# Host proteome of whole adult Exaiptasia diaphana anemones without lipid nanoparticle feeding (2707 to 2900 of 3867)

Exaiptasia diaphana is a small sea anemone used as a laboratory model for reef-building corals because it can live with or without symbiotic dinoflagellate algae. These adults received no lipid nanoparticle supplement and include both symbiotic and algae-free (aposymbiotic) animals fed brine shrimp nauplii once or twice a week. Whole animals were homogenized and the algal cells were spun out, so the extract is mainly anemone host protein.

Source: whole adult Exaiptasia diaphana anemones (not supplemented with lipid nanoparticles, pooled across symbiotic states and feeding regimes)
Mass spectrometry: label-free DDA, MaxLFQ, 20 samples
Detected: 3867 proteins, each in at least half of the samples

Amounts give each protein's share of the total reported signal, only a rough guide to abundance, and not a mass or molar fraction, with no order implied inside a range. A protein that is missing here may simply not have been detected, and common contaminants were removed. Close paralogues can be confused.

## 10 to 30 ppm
Id	Name
KXJ04380.1	Dolichyl-diphosphooligosaccharide--protein glycosyltransferase subunit STT3B, partial
KXJ04914.1	Tyrosine-protein kinase SYK, partial
KXJ05286.1	Dynamin-1-like protein, partial
KXJ05704.1	hypothetical protein AC249_AIPGENE25860
KXJ06040.1	Retinoschisin, partial
KXJ06388.1	putative serine-O-acetyltransferase cys2, partial
KXJ06593.1	Unconventional myosin-Ib, partial
KXJ06624.1	NEDD8-activating enzyme E1 catalytic subunit
KXJ06943.1	COMM domain-containing protein 4
KXJ06992.1	Protein phosphatase 1 regulatory subunit 12A
KXJ07367.1	GDP-fucose protein O-fucosyltransferase 1
KXJ07694.1	Short-chain collagen C4
KXJ07732.1	putative L-threonine 3-dehydrogenase
KXJ07921.1	Acid sphingomyelinase-like phosphodiesterase 3a
KXJ07972.1	hypothetical protein AC249_AIPGENE608
KXJ07976.1	ATP-binding cassette sub-family F member 1
KXJ08491.1	hypothetical protein AC249_AIPGENE18355
KXJ08582.1	Cleavage and polyadenylation specificity factor subunit 1
KXJ08588.1	CD109 antigen
KXJ08780.1	Dihydroorotate dehydrogenase (quinone), mitochondrial
KXJ08801.1	Voltage-dependent calcium channel type A subunit alpha-1, partial
KXJ08994.1	GPI mannosyltransferase 2
KXJ09052.1	Dystonin, partial
KXJ09490.1	Myoferlin
KXJ09629.1	hypothetical protein AC249_AIPGENE2227
KXJ09899.1	Pre-mRNA-splicing factor ATP-dependent RNA helicase DHX15
KXJ10046.1	von Willebrand factor D and EGF domain-containing protein
KXJ10517.1	NEDD4-like E3 ubiquitin-protein ligase WWP1
KXJ10524.1	COMM domain-containing protein 4, partial
KXJ10727.1	ATP-binding cassette sub-family A member 1
KXJ10807.1	DNA damage-binding protein 1a
KXJ11072.1	Methylthioribose-1-phosphate isomerase
KXJ11102.1	Tat-linked quality control protein TatD
KXJ11110.1	Arylacetamide deacetylase
KXJ11257.1	Tenascin-X
KXJ11601.1	Beta-galactosidase
KXJ11708.1	hypothetical protein AC249_AIPGENE10735
KXJ11747.1	hypothetical protein AC249_AIPGENE1548
KXJ11987.1	Tensin
KXJ12091.1	LisH domain-containing protein ARMC9
KXJ12515.1	N-alpha-acetyltransferase 10
KXJ12555.1	Dorsal-ventral patterning tolloid-like protein 1
KXJ12568.1	Motile sperm domain-containing protein 2
KXJ12767.1	hypothetical protein AC249_AIPGENE12846
KXJ12784.1	Protein arginine N-methyltransferase 5
KXJ12804.1	Polyadenylate-binding protein 2
KXJ12906.1	Proprotein convertase subtilisin/kexin type 5
KXJ13080.1	EF-hand domain-containing family member C2
KXJ13451.1	Ubiquitin-60S ribosomal protein L40
KXJ13465.1	hypothetical protein AC249_AIPGENE18598
KXJ13506.1	Quinone oxidoreductase-like protein 2-like
KXJ13609.1	AP-3 complex subunit sigma-1
KXJ14298.1	Collagen-like protein 1
KXJ14501.1	Splicing factor 3A subunit 1
KXJ14518.1	Acetolactate synthase-like protein
KXJ14740.1	Protein wntless-like
KXJ14924.1	Betaine--homocysteine S-methyltransferase 1
KXJ14941.1	Inactive rhomboid protein 1
KXJ14988.1	Charged multivesicular body protein 5
KXJ15088.1	U6 snRNA-associated Sm-like protein LSm7
KXJ15323.1	Dynein light chain roadblock-type 2
KXJ15479.1	DnaJ-like subfamily B member 4
KXJ15533.1	Steroid 17-alpha-hydroxylase/17,20 lyase
KXJ15719.1	Chymotrypsinogen B
KXJ15861.1	hypothetical protein AC249_AIPGENE21945
KXJ15931.1	Transient receptor potential cation channel subfamily A member 1
KXJ15953.1	Titin
KXJ15962.1	Golgi-associated plant pathogenesis-related protein 1
KXJ16069.1	putative ATP-dependent RNA helicase DDX4
KXJ16100.1	Nucleoside diphosphate-linked moiety X motif 17
KXJ16278.1	Kynurenine formamidase
KXJ16316.1	Serine protease 53
KXJ16535.1	Histone acetyltransferase type B catalytic subunit
KXJ16681.1	Lactadherin
KXJ16732.1	33 kDa inner dynein arm light chain, axonemal
KXJ16954.1	Selenoprotein O
KXJ16969.1	putative ATP-dependent RNA helicase DDX23
KXJ16993.1	Vitrin
KXJ17102.1	hypothetical protein AC249_AIPGENE19123
KXJ17367.1	Proliferation-associated protein 2G4
KXJ17374.1	Rap1 GTPase-GDP dissociation stimulator 1
KXJ17436.1	SH2 domain-containing protein 4A
KXJ17498.1	Exportin-1
KXJ17505.1	Disheveled-associated activator of morphogenesis 2
KXJ17516.1	Adenylate kinase 7
KXJ17579.1	Glycogen [starch] synthase
KXJ17615.1	Splicing factor 3A subunit 2
KXJ17807.1	Signal recognition particle 14 kDa protein
KXJ17865.1	hypothetical protein AC249_AIPGENE1713
KXJ18091.1	cAMP-specific 3',5'-cyclic phosphodiesterase 4D
KXJ18244.1	Protein GDAP2-like
KXJ18286.1	ADP-ribose pyrophosphatase, mitochondrial
KXJ18333.1	Ammonium transporter Rh type C
KXJ18390.1	Protein farnesyltransferase/geranylgeranyltransferase type-1 subunit alpha
KXJ18436.1	Endoglucanase A
KXJ18443.1	Protein disulfide-isomerase TMX3
KXJ18484.1	E3 ubiquitin-protein ligase DTX3L
KXJ18562.1	Methionine--tRNA ligase, cytoplasmic
KXJ18604.1	Myeloid differentiation primary response protein MyD88-A
KXJ18633.1	hypothetical protein AC249_AIPGENE3805
KXJ18848.1	hypothetical protein AC249_AIPGENE7973
KXJ18917.1	WD repeat-containing protein 54
KXJ19104.1	hypothetical protein AC249_AIPGENE11773
KXJ19205.1	Transportin-1
KXJ19455.1	Dehydrogenase/reductase SDR family member on chromosome X
KXJ19599.1	hypothetical protein AC249_AIPGENE11357
KXJ20138.1	Fructose-2,6-bisphosphatase TIGAR B
KXJ20148.1	C-type mannose receptor 2
KXJ20405.1	Programmed cell death protein 10
KXJ20493.1	Lysophospholipid acyltransferase 7
KXJ20919.1	X-ray repair cross-complementing protein 5
KXJ21141.1	MOB kinase activator-like 4
KXJ21213.1	COP9 signalosome complex subunit 4
KXJ21247.1	Nucleoprotein TPR
KXJ21282.1	UPF0462 protein C4orf33
KXJ21303.1	Golgi integral membrane protein 4
KXJ21415.1	hypothetical protein AC249_AIPGENE8890
KXJ21420.1	hypothetical protein AC249_AIPGENE8897
KXJ21518.1	NEDD8-activating enzyme E1 regulatory subunit
KXJ21523.1	Ganglioside GM2 activator
KXJ21641.1	Retinol dehydrogenase 14
KXJ21925.1	Glycogen debranching enzyme
KXJ21986.1	Tyrosine-protein kinase Fer
KXJ22169.1	hypothetical protein AC249_AIPGENE4215
KXJ22532.1	hypothetical protein AC249_AIPGENE2539
KXJ22591.1	Glutathione S-transferase kappa 1
KXJ22633.1	putative skeletal organic matrix protein 5
KXJ22673.1	Sonic hedgehog protein
KXJ22769.1	Fatty acid amide hydrolase
KXJ22859.1	CCR4-NOT transcription complex subunit 7
KXJ22944.1	Alpha-L-fucosidase
KXJ23079.1	Cytosolic purine 5'-nucleotidase
KXJ23240.1	hypothetical protein AC249_AIPGENE3877
KXJ23407.1	Disintegrin and metalloproteinase domain-containing protein 17
KXJ23684.1	D-erythrulose reductase
KXJ23796.1	Pyruvate dehydrogenase phosphatase regulatory subunit, mitochondrial
KXJ24045.1	Receptor-type tyrosine-protein phosphatase delta
KXJ24211.1	FACT complex subunit SPT16
KXJ24270.1	Eukaryotic translation initiation factor 2 subunit 2
KXJ24350.1	Trifunctional purine biosynthetic protein adenosine-3
KXJ24671.1	Gastric triacylglycerol lipase
KXJ24672.1	Iron-regulated protein FrpA
KXJ24727.1	Actin-related protein 10
KXJ24907.1	DCN1-like protein 2
KXJ25012.1	hypothetical protein AC249_AIPGENE29240
KXJ25041.1	Catenin delta-2
KXJ25295.1	Golgi-associated plant pathogenesis-related protein 1
KXJ25328.1	hypothetical protein AC249_AIPGENE10666
KXJ25501.1	A disintegrin and metalloproteinase with thrombospondin motifs 16
KXJ25551.1	2-amino-3-carboxymuconate-6-semialdehyde decarboxylase
KXJ25719.1	O-acetyl-ADP-ribose deacetylase MACROD2
KXJ25761.1	Prolyl-tRNA synthetase associated domain-containing protein 1
KXJ25777.1	von Willebrand factor A domain-containing protein 5A
KXJ25906.1	Alpha-N-acetylgalactosaminidase
KXJ26001.1	Alpha/beta hydrolase domain-containing protein 17C
KXJ26026.1	Carboxypeptidase Q
KXJ26099.1	Peptidyl-prolyl cis-trans isomerase-like 6
KXJ26179.1	COP9 signalosome complex subunit 6
KXJ26484.1	Heat shock protein 75 kDa, mitochondrial
KXJ26579.1	FAD-dependent oxidoreductase domain-containing protein 2
KXJ26943.1	Formin-2
KXJ27395.1	Short-chain collagen C4
KXJ27403.1	hypothetical protein AC249_AIPGENE19057
KXJ27444.1	Lymphocyte cytosolic protein 2
KXJ27784.1	Endoplasmic reticulum resident protein 29
KXJ27854.1	Snaclec 5
KXJ27899.1	ARF GTPase-activating protein GIT2
KXJ27955.1	Transcription elongation factor A protein 1
KXJ28003.1	E3 ubiquitin-protein ligase TRIM71
KXJ28101.1	Kinesin heavy chain
KXJ28310.1	Histone deacetylase 4
KXJ28377.1	Zinc metalloproteinase nas-13
KXJ28467.1	PDZ domain-containing protein 8
KXJ28577.1	Decapping and exoribonuclease protein
KXJ28781.1	COP9 signalosome complex subunit 2
KXJ28834.1	putative glucose-6-phosphate 1-epimerase
KXJ28846.1	Maspardin
KXJ28856.1	E3 ubiquitin-protein ligase NEDD4-like
KXJ28994.1	Serine/threonine-protein phosphatase 4 catalytic subunit
KXJ29005.1	Minor histocompatibility antigen H13
KXJ29026.1	Tudor domain-containing protein 1
KXJ29067.1	Neuferricin
KXJ29077.1	Calcium and integrin-binding family member 2
KXJ29120.1	Trans-2-enoyl-CoA reductase, mitochondrial
KXJ29141.1	FACT complex subunit SSRP1
KXJ29173.1	hypothetical protein AC249_AIPGENE17094
KXJ29183.1	Cholinesterase
KXJ29209.1	Aspartate aminotransferase
KXJ29348.1	Pre-mRNA-processing factor 6
KXJ29581.1	GTPase-activating protein and VPS9 domain-containing protein 1
KXJ29639.1	Pre-B-cell leukemia transcription factor 1
KXJ30182.1	hypothetical protein AC249_AIPGENE13138
KXJ30199.1	Acetylcholinesterase
KXJ30218.1	Carboxypeptidase A2